# SL 17:0;O/16:0

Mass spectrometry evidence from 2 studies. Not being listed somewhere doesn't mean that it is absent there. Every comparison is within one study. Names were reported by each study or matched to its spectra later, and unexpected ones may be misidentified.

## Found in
  intestinal lumen (Homo sapiens)	1 study
  stool (Homo sapiens)	1 study
  blood plasma (Mus musculus)	1 study